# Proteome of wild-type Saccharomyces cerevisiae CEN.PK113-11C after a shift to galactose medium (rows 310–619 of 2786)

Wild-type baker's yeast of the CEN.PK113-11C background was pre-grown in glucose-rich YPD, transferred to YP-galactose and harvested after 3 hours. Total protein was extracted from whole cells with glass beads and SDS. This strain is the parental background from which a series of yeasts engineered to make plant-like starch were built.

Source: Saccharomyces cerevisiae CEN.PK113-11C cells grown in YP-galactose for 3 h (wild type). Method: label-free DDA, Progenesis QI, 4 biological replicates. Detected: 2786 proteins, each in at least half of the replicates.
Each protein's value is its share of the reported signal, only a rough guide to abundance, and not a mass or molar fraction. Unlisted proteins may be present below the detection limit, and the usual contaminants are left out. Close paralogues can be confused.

310. CENPK1137D_3764, S36 — 560 ppm
311. CENPK1137D_3742, RNA helicase — 550 ppm
312. CENPK1137D_4651, Pho88p — 550 ppm
313. CENPK1137D_255, GMP synthase [glutamine-hydrolyzing] — 540 ppm
314. CENPK1137D_1089, PX domain-containing protein — 540 ppm
315. CENPK1137D_1302, Eukaryotic translation initiation factor 2 subunit alpha — 540 ppm
316. CENPK1137D_3175, Thioredoxin — 530 ppm
317. CENPK1137D_3979, Aspartate-semialdehyde dehydrogenase — 530 ppm
318. CENPK1137D_4259, Npl3p — 530 ppm
319. CENPK1137D_3683, Eukaryotic translation initiation factor 2 subunit gamma — 530 ppm
320. CENPK1137D_1737, Glutamine synthetase — 520 ppm
321. CENPK1137D_2643, Carbonic anhydrase — 520 ppm
322. CENPK1137D_1177, She2p — 520 ppm
323. CENPK1137D_2349, Vma4p — 520 ppm
324. CENPK1137D_4574, Phosphatidate cytidylyltransferase — 510 ppm
325. CENPK1137D_3210, Succinate--CoA ligase — 510 ppm
326. CENPK1137D_5413, proline--tRNA ligase — 500 ppm
327. CENPK1137D_5391, Qcr10p — 500 ppm
328. CENPK1137D_3503, 5-methyltetrahydropteroyltriglutamate--homocysteine S-methyltransferase — 500 ppm
329. CENPK1137D_1857, GTP-binding protein RHO1 — 500 ppm
330. LIA1, Deoxyhypusine hydroxylase — 500 ppm
331. CENPK1137D_1742, Tif5p — 500 ppm
332. CENPK1137D_3826, Yrb1p — 500 ppm
333. CENPK1137D_2246, Wtm1p — 490 ppm
334. CENPK1137D_2328, Nucleolar protein 58 — 490 ppm
335. CENPK1137D_5030, RING-type E3 ubiquitin transferase — 490 ppm
336. CENPK1137D_3994, Hsp42p — 490 ppm
337. CENPK1137D_378, FK506-binding protein — 490 ppm
338. CENPK1137D_3628, 13 kDa ribonucleoprotein-associated protein — 490 ppm
339. CENPK1137D_3700, Adenosine 5'-monophosphoramidase HNT1 — 480 ppm
340. CENPK1137D_5236, H/ACA ribonucleoprotein complex subunit — 480 ppm
341. CENPK1137D_4396, ADP-ribosylation factor — 480 ppm
342. CENPK1137D_3547, Serine/threonine-protein phosphatase — 480 ppm
343. CENPK1137D_2559, Tom70p — 470 ppm
344. CENPK1137D_4464, Grx1p — 470 ppm
345. CENPK1137D_1444, Branched-chain-amino-acid aminotransferase — 470 ppm
346. CENPK1137D_4845, Peptide hydrolase — 470 ppm
347. CENPK1137D_4712, Cyclin-dependent kinase 1 — 470 ppm
348. CENPK1137D_1538, leucine--tRNA ligase — 470 ppm
349. CENPK1137D_923, V-type proton ATPase subunit C — 470 ppm
350. CENPK1137D_3886, NAD-specific glutamate dehydrogenase — 470 ppm
351. CENPK1137D_4778, Oxalate--CoA ligase — 470 ppm
352. CENPK1137D_4280, Guanylate kinase — 470 ppm
353. CENPK1137D_2627, Cox5ap — 460 ppm
354. CENPK1137D_1983, Proteasome endopeptidase complex — 460 ppm
355. CENPK1137D_4436, Actin-binding protein — 460 ppm
356. CENPK1137D_3533, Scs2p — 460 ppm
357. CENPK1137D_4627, Ubc4p — 450 ppm
358. ALA1, Alanine--tRNA ligase — 450 ppm
359. CENPK1137D_970, UTP--glucose-1-phosphate uridylyltransferase — 450 ppm
360. CENPK1137D_3028, Phosphoribosylformylglycinamidine synthase — 450 ppm
361. CENPK1137D_139, Acetolactate synthase — 450 ppm
362. CENPK1137D_3170, C-1-tetrahydrofolate synthase, cytoplasmic — 450 ppm
363. CENPK1137D_4987, Phosphoribosylaminoimidazole-succinocarboxamide synthase — 450 ppm
364. CENPK1137D_446, Phenylalanine--tRNA ligase beta subunit — 450 ppm
365. CENPK1137D_2548, Tom22p — 450 ppm
366. CENPK1137D_2646, Histone H3 — 450 ppm
367. CENPK1137D_2608, Acetyltransferase component of pyruvate dehydrogenase complex — 450 ppm
368. CENPK1137D_1653, Cam1p — 440 ppm
369. CENPK1137D_4082, Hsp78p — 440 ppm
370. CENPK1137D_554, H/ACA ribonucleoprotein complex subunit CBF5 — 440 ppm
371. TIF34, Eukaryotic translation initiation factor 3 subunit I — 440 ppm
372. CENPK1137D_265, YMR226Cp-like protein — 440 ppm
373. CENPK1137D_4488, Ilv6p — 430 ppm
374. CENPK1137D_4784, Om14p — 430 ppm
375. CENPK1137D_3593, Pyruvate dehydrogenase E1 component subunit alpha — 430 ppm
376. CENPK1137D_136, phosphoglucomutase (alpha-D-glucose-1,6-bisphosphate-dependent) — 430 ppm
377. CENPK1137D_2277, 26S proteasome regulatory subunit RPN8 — 420 ppm
378. CENPK1137D_5141, beta-fructofuranosidase — 420 ppm
379. CLU1, Clustered mitochondria protein homolog — 420 ppm
380. CENPK1137D_5234, Rtc3p — 420 ppm
381. CENPK1137D_300, Eukaryotic translation initiation factor 1A — 410 ppm
382. CENPK1137D_3483, Prb1p — 410 ppm
383. CENPK1137D_1056, Nap1p — 410 ppm
384. CENPK1137D_5433, Multifunctional fusion protein — 410 ppm
385. CENPK1137D_4390, T-complex protein 1 subunit delta — 410 ppm
386. CENPK1137D_3258, Clathrin heavy chain — 410 ppm
387. CENPK1137D_2071, 6,7-dimethyl-8-ribityllumazine synthase — 410 ppm
388. CENPK1137D_3854, Mrh1p — 410 ppm
389. CENPK1137D_366, Tubulin alpha chain — 410 ppm
390. CENPK1137D_4822, Serine hydroxymethyltransferase — 400 ppm
391. CENPK1137D_3701, NADP-dependent oxidoreductase domain-containing protein — 400 ppm
392. CENPK1137D_4524, Single-stranded DNA-binding protein — 400 ppm
393. CENPK1137D_5348, Utp9p — 400 ppm
394. TIF35, Eukaryotic translation initiation factor 3 subunit G — 400 ppm
395. CENPK1137D_675, Protein HRI1 — 400 ppm
396. CENPK1137D_2905, Mnp1p — 400 ppm
397. CENPK1137D_2249, GrpE protein homolog — 390 ppm
398. CENPK1137D_130, Glucose-6-phosphate 1-epimerase — 390 ppm
399. CENPK1137D_4150, ATP synthase F(0) complex subunit e, mitochondrial — 390 ppm
400. CENPK1137D_2661, Pbi2p — 390 ppm
401. CENPK1137D_4204, Atp17p — 390 ppm
402. CENPK1137D_5275, uracil phosphoribosyltransferase — 390 ppm
403. CENPK1137D_1721, Atp20p — 390 ppm
404. CENPK1137D_4841, Ssh1p — 390 ppm
405. CENPK1137D_3910, Sss1p — 390 ppm
406. CENPK1137D_3463, Hmf1p — 380 ppm
407. CENPK1137D_4169, arginine--tRNA ligase — 380 ppm
408. CENPK1137D_5033, Glycerol-3-phosphate dehydrogenase — 380 ppm
409. CENPK1137D_1837, asparagine synthase (glutamine-hydrolyzing) — 380 ppm
410. CENPK1137D_4297, D-lactate dehydrogenase (cytochrome) — 380 ppm
411. CENPK1137D_4944, Eukaryotic translation initiation factor 5B — 380 ppm
412. CENPK1137D_2334, Faa1p — 380 ppm
413. PRT1, Eukaryotic translation initiation factor 3 subunit B — 370 ppm
414. CENPK1137D_2575, 2-isopropylmalate synthase — 370 ppm
415. CENPK1137D_4843, Prx1p — 370 ppm
416. CENPK1137D_2869, Mlc1p — 370 ppm
417. CENPK1137D_4460, Sro9p — 360 ppm
418. CENPK1137D_3954, Fimbrin — 360 ppm
419. CENPK1137D_3891, Paa1p — 360 ppm
420. CENPK1137D_5342, Squalene synthase — 360 ppm
421. CENPK1137D_2945, Tryptophan synthase — 360 ppm
422. GET3 — 360 ppm
423. CENPK1137D_4997, Acetyl-coenzyme A synthetase — 360 ppm
424. CENPK1137D_1314, dihydroxy-acid dehydratase — 360 ppm
425. CENPK1137D_4636, Proliferating cell nuclear antigen — 360 ppm
426. CENPK1137D_4692, Sup45p — 350 ppm
427. CENPK1137D_3915, Translation initiation factor RLI1 — 350 ppm
428. CENPK1137D_2919, Acyl-CoA desaturase — 350 ppm
429. ADE12, Adenylosuccinate synthetase — 350 ppm
430. CENPK1137D_2665, Uncharacterized protein — 350 ppm
431. CENPK1137D_3048, Mitochondrial import receptor subunit TOM20 — 350 ppm
432. CENPK1137D_4884, CTP synthase — 350 ppm
433. CENPK1137D_1165, Mrp8p — 350 ppm
434. CENPK1137D_1554, Kes1p — 350 ppm
435. CENPK1137D_936, Ubiquitin-activating enzyme E1 1 — 350 ppm
436. CENPK1137D_2200, Phosphoserine aminotransferase — 340 ppm
437. CENPK1137D_239, C-8 sterol isomerase — 340 ppm
438. CENPK1137D_1735, Histidine--tRNA ligase, mitochondrial — 340 ppm
439. CENPK1137D_1821, Sui3p — 340 ppm
440. CENPK1137D_360, Proteasome endopeptidase complex — 340 ppm
441. CENPK1137D_5284, Aro9p — 340 ppm
442. CENPK1137D_5330, Aim17p — 340 ppm
443. CENPK1137D_5362, Branched-chain-amino-acid aminotransferase — 340 ppm
444. CENPK1137D_2784, Gis2p — 340 ppm
445. CENPK1137D_1222, Scp160p — 340 ppm
446. CENPK1137D_3995, Eukaryotic peptide chain release factor GTP-binding subunit — 330 ppm
447. CENPK1137D_3344, Ypt1p — 330 ppm
448. CENPK1137D_109, Sec14p — 330 ppm
449. CENPK1137D_2343, Myo2p — 330 ppm
450. CENPK1137D_3508, Pup3p — 330 ppm
451. CENPK1137D_5420, Homoserine kinase — 330 ppm
452. CENPK1137D_5422, 26S proteasome regulatory subunit RPN1 — 330 ppm
453. CENPK1137D_1287, CCT-theta — 330 ppm
454. CENPK1137D_4223, 26S proteasome regulatory subunit 6B homolog — 330 ppm
455. CENPK1137D_4038, Aha1p — 320 ppm
456. CENPK1137D_3220, Proteasome endopeptidase complex — 320 ppm
457. CENPK1137D_1873, Protein transport protein SEC23 — 320 ppm
458. TIF6, Eukaryotic translation initiation factor 6 — 320 ppm
459. CENPK1137D_1052, Sedoheptulose 1,7-bisphosphatase — 320 ppm
460. CENPK1137D_1293, proteasome endopeptidase complex — 320 ppm
461. CENPK1137D_2521, Ygp1p — 320 ppm
462. CENPK1137D_4704, DNA-directed RNA polymerases I, II, and III subunit RPABC1 — 320 ppm
463. CENPK1137D_275, Rna1p — 320 ppm
464. CENPK1137D_2826, Chorismate synthase — 320 ppm
465. CENPK1137D_1854, Atp15p — 320 ppm
466. CENPK1137D_102, Abf2p — 310 ppm
467. CENPK1137D_1358, Actin-related protein 3 — 310 ppm
468. CENPK1137D_1512, Ribulose-phosphate 3-epimerase — 310 ppm
469. CENPK1137D_40, Hxt2p — 310 ppm
470. CENPK1137D_4400, Prd1p — 310 ppm
471. CENPK1137D_5399, sterol 14alpha-demethylase — 310 ppm
472. CENPK1137D_3127, Tif4631p — 310 ppm
473. CENPK1137D_4934, Glycine cleavage system H protein — 310 ppm
474. CENPK1137D_3549, Rab GDP dissociation inhibitor — 310 ppm
475. CENPK1137D_4001, Ubiquitin-conjugating enzyme E2 1 — 310 ppm
476. CENPK1137D_5103, Glutathione peroxidase — 310 ppm
477. CENPK1137D_4097, Protein transport protein SEC31 — 310 ppm
478. CENPK1137D_3713, Trm3p — 310 ppm
479. CENPK1137D_4658, Ysa1p — 300 ppm
480. CENPK1137D_1069, Mitochondrial intermembrane space import and assembly protein 40 — 300 ppm
481. CENPK1137D_2275, Rpt4p — 300 ppm
482. CENPK1137D_1518, T-complex protein 1 subunit eta — 300 ppm
483. CENPK1137D_4209, Thiamine pyrophosphate-dependent 2-oxo-acid decarboxylase — 300 ppm
484. CENPK1137D_1826, Tom5p — 300 ppm
485. CENPK1137D_3056, U3 small nucleolar RNA-associated protein 22 — 300 ppm
486. CENPK1137D_3231, methionine--tRNA ligase — 300 ppm
487. CENPK1137D_586, Sec13p — 300 ppm
488. CENPK1137D_3099, Prohibitin — 300 ppm
489. CENPK1137D_2341, glutamate-5-semialdehyde dehydrogenase — 300 ppm
490. CENPK1137D_3749, Malate dehydrogenase — 300 ppm
491. CENPK1137D_4328, Ribosomal protein L37 — 300 ppm
492. CENPK1137D_382, Dak1p — 300 ppm
493. CENPK1137D_1189, Sba1p — 290 ppm
494. CENPK1137D_1010, Vacuolar protein sorting-associated protein 1 — 290 ppm
495. CENPK1137D_3609, low-specificity L-threonine aldolase — 290 ppm
496. CENPK1137D_2801, Cysteine proteinase 1, mitochondrial — 290 ppm
497. CENPK1137D_312, Proteasome endopeptidase complex — 290 ppm
498. CENPK1137D_168, orotate phosphoribosyltransferase — 290 ppm
499. CENPK1137D_2971, Sterol-4-alpha-carboxylate 3-dehydrogenase ERG26, decarboxylating — 290 ppm
500. CENPK1137D_1583, Isopentenyl-diphosphate Delta-isomerase — 290 ppm
501. CENPK1137D_3325, Proteasome subunit beta — 290 ppm
502. CENPK1137D_2541, Adenylyl cyclase-associated protein — 290 ppm
503. CENPK1137D_3314, Mal12p — 290 ppm
504. CENPK1137D_2930, Delta-aminolevulinic acid dehydratase — 290 ppm
505. CENPK1137D_4880, Pre7p — 290 ppm
506. CENPK1137D_5, adenine phosphoribosyltransferase — 290 ppm
507. CENPK1137D_553, Isocitrate dehydrogenase — 290 ppm
508. CENPK1137D_2961, Proteasome endopeptidase complex — 280 ppm
509. CENPK1137D_3389, Yfh7p — 280 ppm
510. CENPK1137D_3196, Prohibitin — 280 ppm
511. CENPK1137D_3619, UV excision repair protein RAD23 — 280 ppm
512. CENPK1137D_3177, Zpr1p — 280 ppm
513. CENPK1137D_3436, Arb1p — 280 ppm
514. CENPK1137D_4635, Replication factor C subunit 5 — 280 ppm
515. CENPK1137D_4385, Rpn5p — 280 ppm
516. CENPK1137D_4673, Trehalose-6-phosphate synthase — 280 ppm
517. CENPK1137D_282, Yhm2p — 280 ppm
518. CENPK1137D_4013, T-complex protein 1 subunit zeta — 280 ppm
519. CENPK1137D_1475, Cis3p — 280 ppm
520. CENPK1137D_2754, Coatomer subunit gamma — 270 ppm
521. CENPK1137D_1609, Glutathione reductase — 270 ppm
522. CENPK1137D_1738, V-type proton ATPase subunit H — 270 ppm
523. CENPK1137D_3103, Proteasome endopeptidase complex — 270 ppm
524. CENPK1137D_3263, Emp24p — 270 ppm
525. CENPK1137D_2378, Proteasome endopeptidase complex — 270 ppm
526. HCR1, Eukaryotic translation initiation factor 3 subunit J — 270 ppm
527. CENPK1137D_4337, Smt3p — 270 ppm
528. CENPK1137D_3149, Tyrosine--tRNA ligase — 270 ppm
529. CENPK1137D_4227, Hpt1p — 270 ppm
530. CENPK1137D_3777, Lhp1p — 270 ppm
531. CENPK1137D_2135, 26S proteasome regulatory subunit 6A — 270 ppm
532. CENPK1137D_2729, Saccharopine dehydrogenase [NADP(+), L-glutamate-forming] — 270 ppm
533. CENPK1137D_1569, YPL260Wp-like protein — 260 ppm
534. CENPK1137D_3681, Pyrroline-5-carboxylate reductase — 260 ppm
535. CENPK1137D_3817, 26S proteasome regulatory subunit 4 homolog — 260 ppm
536. CENPK1137D_3377, Ras-related protein SEC4 — 260 ppm
537. NIP1, Eukaryotic translation initiation factor 3 subunit C — 260 ppm
538. AtBE2_o, A. thaliana branching enzyme 2_USER cloning construct_At5g03650 — 260 ppm
539. CENPK1137D_619, Methionine aminopeptidase — 260 ppm
540. CENPK1137D_3729, Rpn6p — 260 ppm
541. CENPK1137D_5182, 26S proteasome regulatory subunit RPN2 — 260 ppm
542. CENPK1137D_1899, Protein PBDC1 homolog — 260 ppm
543. CENPK1137D_4387, Coatomer subunit alpha — 260 ppm
544. CENPK1137D_4469, Histidine biosynthesis trifunctional protein — 260 ppm
545. CENPK1137D_550, diphthine methyl ester synthase — 260 ppm
546. CENPK1137D_998, Ribosome assembly factor mrt4 — 250 ppm
547. CENPK1137D_3924, Probable metalloprotease ARX1 — 250 ppm
548. CENPK1137D_4253, D-lactate ferricytochrome C oxidoreductase — 250 ppm
549. CENPK1137D_876, Ade16p — 250 ppm
550. HAM1, Inosine triphosphate pyrophosphatase — 250 ppm
551. CENPK1137D_2660, Pub1p — 250 ppm
552. CENPK1137D_2924, 26S proteasome regulatory subunit 8 homolog — 250 ppm
553. CENPK1137D_1026, MICOS complex subunit MIC60 — 250 ppm
554. CENPK1137D_559, S-adenosylmethionine synthase — 250 ppm
555. CENPK1137D_898, glutamine--fructose-6-phosphate transaminase (isomerizing) — 250 ppm
556. CENPK1137D_2799, Glucose-6-phosphate 1-dehydrogenase — 240 ppm
557. CENPK1137D_711, 1,3-beta-glucan synthase — 240 ppm
558. CENPK1137D_3781, Phosphatidylglycerol/phosphatidylinositol transfer protein — 240 ppm
559. CENPK1137D_2281, Hrp1p — 240 ppm
560. CENPK1137D_1091, Acyl carrier protein — 240 ppm
561. CENPK1137D_3692, homocitrate synthase — 240 ppm
562. CENPK1137D_1058, Synaptobrevin homolog YKT6 — 240 ppm
563. CENPK1137D_1467, Cytochrome b-c1 complex subunit 8 — 240 ppm
564. CENPK1137D_3497, Threonine dehydratase — 240 ppm
565. CENPK1137D_2838, Coatomer subunit beta' — 240 ppm
566. CENPK1137D_4036, T-complex protein 1 subunit alpha — 240 ppm
567. CENPK1137D_3020, Eukaryotic translation initiation factor 2A — 230 ppm
568. CENPK1137D_1281, T-complex protein 1 subunit gamma — 230 ppm
569. CENPK1137D_361, YMR315W-like protein — 230 ppm
570. CENPK1137D_122, Aip1p — 230 ppm
571. CENPK1137D_4314, 3,4-dihydroxy-2-butanone 4-phosphate synthase — 230 ppm
572. CENPK1137D_818, V-type proton ATPase subunit — 230 ppm
573. CENPK1137D_1166, Sdh3p — 230 ppm
574. CENPK1137D_5115, CCT-beta — 230 ppm
575. CENPK1137D_3998, Hmo1p — 230 ppm
576. CENPK1137D_4080, Catalase — 230 ppm
577. CENPK1137D_3272, Cytochrome c oxidase subunit 6A, mitochondrial — 230 ppm
578. CENPK1137D_1234, Mpm1p — 230 ppm
579. CENPK1137D_4579, pyridoxal 5'-phosphate synthase — 230 ppm
580. CENPK1137D_1357, T-complex protein 1 subunit epsilon — 220 ppm
581. CENPK1137D_3353, alanine--glyoxylate transaminase — 220 ppm
582. CENPK1137D_1753, Nhp6ap — 220 ppm
583. CENPK1137D_3797, Arp2p — 220 ppm
584. CENPK1137D_3386, Rpn11p — 220 ppm
585. CENPK1137D_747, Sec61p — 220 ppm
586. CENPK1137D_5249, Gre3p — 220 ppm
587. CENPK1137D_3158, Dihydrolipoamide dehydrogenase-binding protein of pyruvate dehydrogenase complex — 220 ppm
588. CENPK1137D_886, Cytochrome c oxidase subunit — 220 ppm
589. CENPK1137D_2241, DNA-directed RNA polymerases I, II, and III subunit RPABC3 — 220 ppm
590. CENPK1137D_5100, Saccharopine dehydrogenase — 220 ppm
591. CENPK1137D_4858, Mal32p — 220 ppm
592. CENPK1137D_4805, Imidazole glycerol phosphate synthase hisHF — 220 ppm
593. CENPK1137D_4015, RuvB-like helicase — 220 ppm
594. CENPK1137D_5444, Aminopeptidase — 220 ppm
595. CENPK1137D_342, Carboxypeptidase — 220 ppm
596. CENPK1137D_1075, Presequence translocated-associated motor subunit PAM17 — 210 ppm
597. CENPK1137D_2187, glutamine--tRNA ligase — 210 ppm
598. CENPK1137D_1076, Peroxidase — 210 ppm
599. CENPK1137D_4171, Svf1p — 210 ppm
600. CENPK1137D_2169, Pdr5p — 210 ppm
601. CENPK1137D_2793, cysteine--tRNA ligase — 210 ppm
602. CENPK1137D_952, RNA polymerase II degradation factor 1 — 210 ppm
603. CENPK1137D_417, Pho84p — 210 ppm
604. CENPK1137D_3608, Fumarate reductase — 210 ppm
605. CENPK1137D_4929, Aim2p — 210 ppm
606. CENPK1137D_3964, H/ACA ribonucleoprotein complex subunit 2 — 210 ppm
607. CENPK1137D_4473, Hbn1p — 210 ppm
608. CENPK1137D_5017, NADH-cytochrome b5 reductase — 210 ppm
609. MEF1, Elongation factor G, mitochondrial — 210 ppm
610. CENPK1137D_4255, Rpn9p — 210 ppm
611. CENPK1137D_1161, 26S proteasome regulatory subunit 7 homolog — 210 ppm
612. CENPK1137D_3990, Hsp90 chaperone protein kinase-targeting subunit — 210 ppm
613. CENPK1137D_1412, CAAX prenyl protease — 210 ppm
614. NCP1, NADPH--cytochrome P450 reductase — 210 ppm
615. CENPK1137D_2201, GTP-binding nuclear protein — 210 ppm
616. CENPK1137D_3668, Proteasome subunit beta — 210 ppm
617. CENPK1137D_3328, Rpn12p — 200 ppm
618. CENPK1137D_742, Elongation of fatty acids protein — 200 ppm
619. CENPK1137D_5150, Sec24p — 200 ppm